RHTO_02384 Glutaredoxin in Rhodotorula toruloides

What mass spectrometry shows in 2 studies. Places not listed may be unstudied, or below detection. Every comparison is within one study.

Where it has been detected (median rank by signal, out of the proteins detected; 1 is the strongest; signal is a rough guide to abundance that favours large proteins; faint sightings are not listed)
cultured cells  rank 220 of 2600 (2 studies, 150 to 300)

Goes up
Rhodotorula toruloides cells grown on xylose in batch bioreactors; 120 h stationary phase vs 48 h exponential phase: 1.7-fold (n=3)
Rhodotorula toruloides cells grown on xylose in batch bioreactors; 168 h late stationary phase vs 48 h exponential phase: 1.7-fold (n=3)

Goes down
Rhodotorula toruloides CCT 7815 cells grown in batch bioreactors in chemically defined mineral medium; xylose vs glucose as carbon source, exponential phase: 2.7-fold (n=2)